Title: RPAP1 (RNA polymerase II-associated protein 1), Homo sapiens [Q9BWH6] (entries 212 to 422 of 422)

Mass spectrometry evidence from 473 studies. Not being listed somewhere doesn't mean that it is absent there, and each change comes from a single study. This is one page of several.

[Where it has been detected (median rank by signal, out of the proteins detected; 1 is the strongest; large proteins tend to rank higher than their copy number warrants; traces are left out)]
• SU.86.86 cells | no. 4300 of 7900 (1 study)
• HFFF-TERT fibroblasts (Homo sapiens with Human betaherpesvirus 5) | no. 4300 of 7800 (1 study)
• glioblastoma cells | no. 4100 of 7200 (3 studies, 4100 to 4600)
• tumor | no. 3800 of 6200 (1 study)
• HEK293 Flp-In cells | no. 4400 of 8400 (1 study)
• SW480 cells | no. 4400 of 8200 (4 studies, 4000 to 4700)
• A549 cells | no. 4300 of 7900 (9 studies, middle half 3300 to 5100)
• KM12SM cells | no. 4000 of 6700 (1 study)
• HFFF-TERT fibroblasts (Homo sapiens with Vaccinia virus) | no. 3700 of 5800 (1 study)
• blastocyst | no. 3700 of 5800 (1 study)
• MIA PaCa-2 cells | no. 3900 of 6500 (4 studies, 1200 to 5300)
• AMO-1 cells | no. 3500 of 5300 (1 study)
• iPSC-derived cardiomyocytes | no. 3900 of 6500 (3 studies, 2900 to 4400)
• A-498 cells | no. 4200 of 7400 (1 study)
• Ramos cells | no. 4000 of 6700 (2 studies, 3700 to 4300)
• prostate cancer cells | no. 4500 of 8400 (2 studies, 4000 to 4900)
• SD-1 cells | no. 3700 of 5700 (1 study)
• PANC-1 cells | no. 4300 of 7800 (3 studies, 3100 to 5200)
• A549 cells (Homo sapiens with Influenza B virus) | no. 3600 of 5300 (1 study)
• iPSC-derived endothelial cells | no. 4000 of 6700 (1 study)
• COR-L24 cells | no. 4500 of 8500 (1 study)
• A549 cells (Homo sapiens with Influenza A virus) | no. 4600 of 8600 (3 studies, 1700 to 5500)
• SNU-423 cells | no. 4000 of 6600 (1 study)
• telencephalic organoids | no. 3800 of 5900 (1 study)
• QBI-293 cells | no. 4100 of 7000 (1 study)
• lymphoma cell lines | no. 4700 of 9100 (1 study)
• DU145 cells | no. 3900 of 6200 (2 studies, 3600 to 4200)
• A2780 cells | no. 4300 of 7600 (2 studies, 4000 to 4700)
• HT-29 cells | no. 4600 of 8300 (4 studies, 4100 to 5600)
• A673 cells | no. 4000 of 6300 (1 study)
• MRC-5 cells (Homo sapiens with Simian adenovirus Y25 with Severe acute respiratory syndrome coronavirus 2) | no. 3900 of 5900 (1 study)
• HaCaT cells (Homo sapiens with Human alphaherpesvirus 1) | no. 4100 of 6600 (1 study)
• A375R cells | no. 3800 of 5600 (1 study)
• MOLT-4 cells | no. 3900 of 6100 (1 study)
• foreskin fibroblasts | no. 4800 of 9000 (1 study)
• organotypic epidermis | no. 4100 of 6700 (1 study)
• ovarian tumor | no. 4800 of 8900 (1 study)
• MCF7 cells | no. 4500 of 7800 (8 studies, middle half 3800 to 4900)
• U251 cells | no. 4100 of 6600 (2 studies, 3200 to 5100)
• colorectal cancer organoids | no. 4000 of 6300 (2 studies, 3900 to 4200)
• articular chondrocytes | no. 4300 of 7200 (1 study)
• iPSC-derived midbrain progenitor cells | no. 4200 of 6700 (1 study)
• MOLM-13 cells | no. 4400 of 7600 (2 studies, 3800 to 5100)
• Hep3B2.1-7 cells | no. 4100 of 6600 (1 study)
• BLM cells | no. 4500 of 7700 (1 study)
• peripheral blood mononuclear cells | no. 3900 of 5900 (2 studies, 3300 to 4600)
• SK-N-BE(2) cells | no. 4200 of 6600 (2 studies, 3700 to 4700)
• neural stem cells | no. 4700 of 8400 (2 studies, 3900 to 5600)
• SW620 cells | no. 4200 of 6800 (3 studies, 3900 to 4300)
• KM12C cells | no. 4200 of 6800 (1 study)
• KM12L4a cells | no. 3900 of 5600 (1 study)
• THP-1 macrophages | no. 4400 of 7100 (1 study)
• MRC-5 cells | no. 4000 of 5900 (1 study)
• MAST109 cells | no. 4900 of 8700 (1 study)
• skin organoid epidermis | no. 4400 of 7100 (1 study)
• lung | no. 5200 of 9800 (2 studies, 4800 to 5600)
• blood outgrowth endothelial cells | no. 4800 of 8300 (1 study)
• prostate cancer organoids | no. 4400 of 7100 (1 study)
• cholangiocytes | no. 4500 of 7500 (1 study)
• OPM-2 cells | no. 4700 of 8100 (1 study)
• mesenchymal stem cells | no. 4400 of 6900 (2 studies, 4100 to 4600)
• HFFF-TERT fibroblasts | no. 4200 of 6400 (2 studies, 3500 to 4900)
• exocrine pancreas | no. 4300 of 6700 (1 study)
• EOL-1 cells | no. 4100 of 5900 (1 study)
• THP-1 macrophages (Homo sapiens with Vaccinia virus) | no. 4500 of 7200 (1 study)
• hESC-derived organoids | no. 4500 of 7200 (1 study)
• BJ-5ta cells | no. 4300 of 6400 (1 study)
• Mast97 cells | no. 5000 of 8700 (1 study)
• cultured adipocytes | no. 4200 of 6000 (1 study)
• pancreatic tumor | no. 4700 of 7600 (1 study)
• SW1463 cells | no. 5000 of 8600 (1 study)
• brain endothelial cells | no. 5000 of 8500 (1 study)
• SKOV3-IP1 cells | no. 4300 of 6300 (1 study)
• H441 cells | no. 4800 of 7700 (2 studies, 4700 to 4800)
• dermal microvascular endothelial cells | no. 4400 of 6500 (1 study)
• DAOY cells | no. 4600 of 7000 (1 study)
• kidney endothelial cells | no. 5000 of 8500 (1 study)
• kidney tubulointerstitium | no. 4500 of 6800 (1 study)
• NCI-H2030 cells | no. 4300 of 6200 (1 study)
• Calu-3 cells (Homo sapiens with Severe acute respiratory syndrome coronavirus 2) | no. 4700 of 7400 (3 studies, 4700 to 5100)
• pancreatic neuroendocrine neoplasm | no. 4600 of 7000 (1 study)
• HFFF2 cells (Homo sapiens with Human betaherpesvirus 5) | no. 4600 of 6800 (1 study)
• jejunal mucosa | no. 4500 of 6400 (1 study)
• LP-1 cells | no. 5000 of 8100 (1 study)
• endothelial colony forming cells | no. 5100 of 8300 (1 study)
• lung endothelial cells | no. 5200 of 8500 (1 study)
• valve interstitial cells | no. 5000 of 7600 (1 study)
• HUVEC | no. 5000 of 7500 (4 studies, 4200 to 6200)
• Calu-3 cells | no. 5000 of 7400 (2 studies, 4900 to 5000)
• SEM cells | no. 5200 of 8100 (1 study)
• mobilized peripheral blood CD34+ cells | no. 5300 of 8300 (1 study)
• aortic endothelial cells | no. 5400 of 8600 (1 study)
• KCNR cells | no. 5500 of 8700 (1 study)
• HFF-1 cells | no. 5000 of 7200 (2 studies, 3700 to 6300)
• liver endothelial cells | no. 5400 of 8400 (1 study)
• NCI-H660 cells | no. 5700 of 9500 (1 study)
• KYSE-270 cells | no. 5400 of 8300 (1 study)
• Merkel cell carcinoma xenograft tumor (Homo sapiens with Mus musculus) | no. 6100 of 11000 (1 study)
• cardiac endothelial cells | no. 5500 of 8400 (1 study)
• prefrontal cortex | no. 5700 of 8500 (1 study)
• BT-20 cells | no. 5700 of 8100 (1 study)
• iPSC-derived macrophages | no. 6200 of 9100 (1 study)

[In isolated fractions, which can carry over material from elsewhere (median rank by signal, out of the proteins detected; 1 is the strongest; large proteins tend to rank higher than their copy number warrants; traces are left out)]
• SHEP21N cells, membranes | no. 710 of 3200 (1 study)
• brain microvascular endothelial cells, extracellular vesicles | no. 690 of 2900 (1 study)

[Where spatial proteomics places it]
• cytosol (UniProt gives nucleus) | U2OS cells, HEK293 cells, A549 cells

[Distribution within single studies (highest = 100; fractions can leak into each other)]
• T47D cells 100, CAL-51 cells 77, BT-20 cells 74, MDA-MB-157 cells 73, down to MCF7 cells 54
• liver sinusoidal endothelial cells 100, hepatocytes 19, hepatic stellate cells 12, Kupffer cells 5
• THP-1 cells 100, SKM-1 cells 91, MM1 cells 85, ME-1 cells 85, down to HL-60 cells 25
• A375 cells 100, G-361 cells 56, SH-4 cells 52, SK-MEL-1 cells 48, down to RPMI-7951 cells 42
• TT cells 100, SU.86.86 cells 58, COR-L24 cells 56, KYSE-270 cells 30
• SK-N-AS cells 100, Jurkat cells 48, HEK293T cells 42, CAL-33 cells 42
• K562 cells 100, LPS141 cells 96, Jurkat cells 95, A431 cells 94, down to MCF7 cells 34
• Panc 10.05 cells 100, PANC-1 cells 79, SW1990 cells 59, MIA PaCa-2 cells 57, down to HPAC cells 7
• fractions of neural stem cells: cytosol 100, whole 69, nucleus 28

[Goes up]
• dexamethasone (1 µM, 48 h) vs untreated, in human A549 lung adenocarcinoma cells: 1.9× (n=4)
• EBV infection (4 days) vs uninfected, in primary B cells isolated from human peripheral blood and cultured: 1.5× (n=3)
• EBV infection (7 days) vs uninfected, in primary B cells isolated from human peripheral blood and cultured: 1.5× (n=3)
• SARS-CoV-2 infection (24 h) vs mock, in human Calu-3 cells: 1.3× (n=3)
• heat shock vs control, in crude chromatin fraction of human HEK293 cells: 2.7× (n=3)
• heat shock followed by recovery vs control, in crude chromatin fraction of human HEK293 cells: 2.8× (n=3)
• iPSC 201B7 vs parental dermal fibroblasts, in human induced pluripotent stem cells 201B7 vs human dermal fibroblasts HDF1388 in culture: 2.7× (n=3)
• passage 0 vs day 17 of differentiation, in human induced pluripotent stem cells differentiated into keratinocytes in culture: 1.5× (n=5)
• co-culture with neural progenitor cells vs spheroids alone, in human MCF-7 breast cancer cells FACS-sorted from 3D spheroids: 1.8× (n=4)
• PC3 prostate cancer cells vs benign RWPE-1 cells, both in MEM, in human PC3 prostate cancer cells vs human RWPE-1 benign prostate epithelial cells: 2× (n=3)
• STAU1 knockdown vs control, in human RD embryonal rhabdomyosarcoma cells: 1.7× (n=3)

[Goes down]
• doxycycline-induced EWSR1-FLI1 knockdown vs untreated, in human A673 Ewing sarcoma cells with doxycycline-inducible EWSR1-FLI1 shRNA: 1.9× (n=3)
• osteogenic induction for 14 days vs growth medium (day 0), mock control cells, in human ASC/TERT1 adipose-derived mesenchymal stem cells carrying an empty vector: 1.8× (n=3)
• doxycycline-induced EWSR1-FLI1 knockdown vs untreated, in human CHLA-10 Ewing sarcoma cells with doxycycline-inducible EWSR1-FLI1 shRNA: 2.2× (n=3)
• cortical organoids (IDMA medium) vs undifferentiated iPSCs, in 10-week cortical organoids differentiated from human induced pluripotent stem cells vs human induced pluripotent stem cells (UCLiOO017-A-1 line): 3.6× (n=3)
• cortical organoids (BrainPhys medium) vs undifferentiated iPSCs, in 10-week cortical organoids differentiated from human induced pluripotent stem cells vs human induced pluripotent stem cells (UCLiOO017-A-1 line): 12× (n=3)
• embryoid bodies vs iPSCs, in embryoid bodies differentiated from human hi12 iPSCs vs human hi12 induced pluripotent stem cells: 1.4× (n=3)
• doxycycline-induced EWSR1-FLI1 knockdown vs untreated, in human EW-22 Ewing sarcoma cells with doxycycline-inducible EWSR1-FLI1 shRNA: 1.6× (n=3)
• doxycycline-induced EWSR1-FLI1 knockdown vs untreated, in human EW-7 Ewing sarcoma cells with doxycycline-inducible EWSR1-FLI1 shRNA: 1.7× (n=3)
• HA-tagged Orf9b expression vs mock, in TOM70 knockdown cells, in human HEK293 cells grown on galactose medium: quantified only in KD mock (n=4)
• miR-34a vs negative control siRNA, in human HEK293T cells: 1.6× (n=5)
• abasic-modified miR-34a vs negative control siRNA, in human HEK293T cells: 1.4× (n=5)
• cysteine-free medium vs complete medium (24 h), in human HEK293T cells: 1.5× (n=4)
• MG132 vs DMSO in cysteine-free medium, in human HEK293T cells: 1.7× (n=4)
• 50 µM mitragynine (24 h) vs DMSO vehicle, in human HT-29 colorectal adenocarcinoma cells: 1.7× (n=5)
• DMAG-17 (3 days) vs untreated, in proliferative early-passage human IMR90 lung fibroblasts: 2× (n=3)
• Ngn2-induced neurons (18 days) vs hiPSCs, in human hiPSC-derived Ngn2-induced neurons vs human hiPSCs: 1.8× (n=2)
• 9 days of differentiation vs undifferentiated iPSCs, in human iPSC-derived NGN2-induced glial-free excitatory neurons (igNeurons) differentiated from iPSCs: 2.6× (n=3)
• day 40 neurons vs undifferentiated iPSCs, in human iPSC-derived NGN2-induced glial-free excitatory neurons (igNeurons) differentiated from iPSCs: 2.2× (n=3)
• day 7 of neuronal induction vs undifferentiated iPSCs, in human iPSC-derived cells carrying doxycycline-inducible NGN2, cultured feeder-free: 1.9× (n=3)
• day 14 of neuronal induction vs undifferentiated iPSCs, in human iPSC-derived cells carrying doxycycline-inducible NGN2, cultured feeder-free: 2.4× (n=3)
• day 60 vs day 5 of maturation, cTnC D65A mutant, in human iPSC-derived cardiomyocytes: 3.4× (n=3)
• day 17 of differentiation vs day 0, in human induced pluripotent stem cells differentiated into keratinocytes in culture: 1.8× (n=5)
• day 3 of neuronal differentiation vs undifferentiated iPSCs, in human KOLF2.1J iPSCs differentiated into neurons in culture: 1.5× (n=5)
• day 7 of neuronal differentiation vs undifferentiated iPSCs, in human KOLF2.1J iPSCs differentiated into neurons in culture: 2× (n=5)
• day 10 of neuronal differentiation vs undifferentiated iPSCs, in human KOLF2.1J iPSCs differentiated into neurons in culture: 2× (n=5)
• day 14 of neuronal differentiation vs undifferentiated iPSCs, in human KOLF2.1J iPSCs differentiated into neurons in culture: 2.3× (n=5); this study has 2 more such comparisons
• day 4 of differentiation vs day 0 iPSCs, in human Ff-I01 iPSCs differentiated into hepatocyte-like cells in 2D culture: 1.4× (n=2)
• day 7 of differentiation vs day 0 iPSCs, in human Ff-I01 iPSCs differentiated into hepatocyte-like cells in 2D culture: 2× (n=3)
• day 9 of differentiation vs day 0 iPSCs, in human Ff-I01 iPSCs differentiated into hepatocyte-like cells in 2D culture: 1.6× (n=3)
• day 11 of differentiation vs day 0 iPSCs, in human Ff-I01 iPSCs differentiated into hepatocyte-like cells in 2D culture: 1.9× (n=3); this study has 3 more such comparisons
• apical-out suspension culture vs Matrigel culture, both in differentiation medium for 6 days, in human jejunal enteroids derived from adult stem cells: 3.4× (n=4)
• erdafitinib-resistant vs parental, in human JMSU1 bladder cancer cells: 1.5× (n=3)
• PMA vs untreated, in SNORD91A-inactivated cells, in human K562 cells with SNORD91A gene inactivated: 1.5× (n=4)
• tamoxifen-resistant (TAMR) vs parental, both serum-starved and unstimulated, in human MCF7 breast cancer cells: 1.6× (n=3)
• tamoxifen-resistant (TAMR) cells with 4-hydroxytamoxifen vs parental cells in normal medium, in human MCF7 breast cancer cells: 1.6× (n=3)
• 500 nM brequinar (7 days) vs DMSO, in human PaTu-8902 pancreatic cancer cells: 1.6× (n=3)
• 5 uM brequinar (7 days) vs DMSO, in human PaTu-8902 pancreatic cancer cells: 1.6× (n=3)
• 10 µM TBBPA vs DMSO (8 days), in in vitro differentiated human SGBS adipocytes: 2.1× (n=4)
• 10 µM TCBPA vs DMSO (8 days), in in vitro differentiated human SGBS adipocytes: 1.5× (n=4)
• retinoic acid (7 days) vs vehicle, in human SH-SY5Y neuroblastoma cells: 1.7× (n=3)

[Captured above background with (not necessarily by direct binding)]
• FLAG-RSK3 pull-down vs empty FLAG vector pull-down, in anti-FLAG pull-downs from human 293GP cells: quantified only in FLAG-RSK3 (n=3)
• RAF1 catalytic domain-TurboID vs GFP-TurboID, both in full medium, in streptavidin pull-downs of biotinylated proteins from human cells with doxycycline-inducible TurboID fusions: 4.4× (n=3)
• RAF1 catalytic domain-TurboID vs GFP-TurboID, both serum starved for 20 h, in streptavidin pull-downs of biotinylated proteins from human cells with doxycycline-inducible TurboID fusions: 5.7× (n=3)
• RAF1 catalytic domain-TurboID vs GFP-TurboID, both amino acid starved for 30 min, in streptavidin pull-downs of biotinylated proteins from human cells with doxycycline-inducible TurboID fusions: 4.5× (n=3)
• Ub-ADPr probe pull-down vs Ub75 control probe, without H2O2, in streptavidin pull-downs of biotinylated ubiquitin probes from human cell lysate: quantified only in Ub-ADPr no H2O2 (n=3)
• PIH1D1 BioID vs EGFP BioID, starvation, in streptavidin pull-downs of BioID-labelled proteins from human Flp-In T-REx 293 cells: 2.1× (n=3)
• GFP-METTL9 pull-down vs GFP alone, in GFP-Trap pull-downs from human HEK-293 T-REx Flp-In cells: 3.3× (n=3)
• wild-type GCase pull-down vs empty vector control, in anti-FLAG pull-downs from human Flp-In T-REx HEK293 cells inducibly expressing V5-FLAG-tagged GCase or empty vector: 6.1× (n=2)
• E326K GCase pull-down vs empty vector control, in anti-FLAG pull-downs from human Flp-In T-REx HEK293 cells inducibly expressing V5-FLAG-tagged GCase or empty vector: 5.9× (n=2)
• L444P GCase pull-down vs empty vector control, in anti-FLAG pull-downs from human Flp-In T-REx HEK293 cells inducibly expressing V5-FLAG-tagged GCase or empty vector: 5.7× (n=2)
• TwinStrep-AMPK alpha1 pull-down vs vector control pull-down, in Strep affinity pull-downs from human HEK293T cells: quantified only in AMPK alpha1 bait (n=3)
• BirA*-LSD1 pull-down vs BirA*-NLS, in streptavidin pull-downs from human HEK293T cells transiently expressing BirA* fusion proteins: quantified only in LSD1 bait (n=3)
• HDAC1-BirA* pull-down vs BirA*-NLS, in streptavidin pull-downs from human HEK293T cells transiently expressing BirA* fusion proteins: quantified only in HDAC1 bait (n=3)
• BirA*-PHF21A pull-down vs BirA*-NLS, in streptavidin pull-downs from human HEK293T cells transiently expressing BirA* fusion proteins: quantified only in PHF21A bait (n=3)
• GFP-TRIB3 N-terminal deletion pull-down vs GFP alone, in anti-GFP pull-downs from human HEK293T cells transiently expressing GFP-fusion proteins: 8.7× (n=3)
• GFP-TRIB2 pull-down vs GFP alone, in anti-GFP pull-downs from human HEK293T cells transiently expressing GFP-fusion proteins: 4.5× (n=3)
• TRMT112-BirA* pull-down vs BirA* alone, in BioID streptavidin pull-downs from human HEK293T cells: 6.4× (n=5)
• TRMT112-BirA* pull-down vs eGFP-BirA*, in BioID streptavidin pull-downs from human HEK293T cells: 8.6× (n=5)
• anti-DCAF1 pull-down vs IgG pull-down, VPR08 (300)-treated cells, in immunoprecipitates from human JJN3 myeloma cells: 2× (n=3)
• anti-BCOR pull-down vs rabbit IgG, DMSO-treated cells, in RIME pull-downs from human OCI-Ly7 lymphoma cells: quantified only in BCOR DMSO (n=4)
• Flag-Tet2CD pull-down vs empty vector pull-down, in anti-FLAG pull-downs from human SW620 colon cancer cells: quantified only in SW620 Tet2CD (n=3, technical repeats)
• surface-biotinylated capture vs control capture, normoxia, in streptavidin pull-downs from human U87MG glioma cells: quantified only in Surface normoxia (n=3)
• endocytosed biotinylated capture vs control capture, normoxia, in streptavidin pull-downs from human U87MG glioma cells: quantified only in Endocytosed normoxia (n=3)

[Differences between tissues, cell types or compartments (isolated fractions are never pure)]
• nucleus vs cytosol, resting cells, in Homo sapiens CD4+ T cells: 3.5× lower (n=3)
• membrane/organelle fraction vs cytosol, resting cells, in Homo sapiens CD4+ T cells: 2.4× lower (n=3)
• foreskin fibroblasts vs H9 embryonic stem cells, in Homo sapiens: 1.4× lower (n=3)
• HUVECs vs iPSCs, in Homo sapiens: 1.7× lower (n=3)
• liver sinusoidal endothelial cells vs hepatocytes, in Homo sapiens: 4.9× higher (n=3)
• nucleus vs cytosol, in human neural stem cells: 3.6× lower (n=4)
• RKO cells vs iPSCs, in Homo sapiens: 1.5× lower (n=3)

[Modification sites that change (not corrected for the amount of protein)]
• S1121 phosphorylation (Q9BWH6): 30 min anti-IgM stimulation vs unstimulated, both with DMSO solvent, in human BL-2 Burkitt lymphoma cells: 1.4× higher (n=2)
• S266 phosphorylation (Q9BWH6): 10% serum (10 min) vs untreated, in human cardiac myocytes (HCM) in culture: 400× higher (n=4)
• S266 phosphorylation (Q9BWH6): 10% serum (10 min) vs untreated, in human ML-1 cells: 3.5× higher (n=4)
• S72 phosphorylation (Q9BWH6): 10% serum (10 min) vs untreated, in human cardiac myocytes (HCM) in culture: 3.2× lower (n=4)
• S72 phosphorylation (Q9BWH6): 10% serum (10 min) vs untreated, in human ML-1 cells: 2.4× lower (n=4)
• S72 phosphorylation (Q9BWH6): DYRK1A(WT)-SFB overexpression vs parental, in human RPE-1 retinal pigment epithelial cells: 1.7× lower (n=4)
• S72 phosphorylation (Q9BWH6): kinase-dead DYRK1A(K188R)-SFB vs wild-type DYRK1A-SFB overexpression, in human RPE-1 retinal pigment epithelial cells: 1.7× higher (n=4)
• S72 phosphorylation (Q9BWH6): 4 days vs 0 min of differentiation, in human pluripotent stem cells differentiating into cerebral organoids: 2.1× lower (n=4)
• S72 phosphorylation (Q9BWH6): 8 days vs 0 min of differentiation, in human pluripotent stem cells differentiating into cerebral organoids: 1.8× lower (n=4)
• S72 phosphorylation (Q9BWH6): 10 µM ALGERNON (72 h) vs untreated, in human U251 glioblastoma cells: 2× higher (n=4)
• S80 phosphorylation (Q9BWH6): LB-100 (4 µM, 12 h) vs untreated, in human SW-480 colorectal adenocarcinoma cells: 1.8× higher (n=4)
• T321 phosphorylation (Q9BWH6): MRTX1257 (24 h) vs DMSO, in human NCI-H358 lung cancer cells: 1.7× lower (n=4)
• T321 phosphorylation (Q9BWH6): Salmonella infection (30 min) vs uninfected, in human HCT116 cells: 1.7× lower (n=3)
• T321 phosphorylation (Q9BWH6): MRTX1257 (24 h) vs DMSO, in human MIA PaCa-2 pancreatic cancer cells: 1.6× lower (n=4)
• T321 phosphorylation (Q9BWH6): 8 days vs 0 min of differentiation, in human pluripotent stem cells differentiating into cerebral organoids: 1.4× lower (n=4)
• T321 phosphorylation (Q9BWH6): MRTX1257 (72 h) vs DMSO, in human SW837 colorectal cancer cells: 1.6× lower (n=4)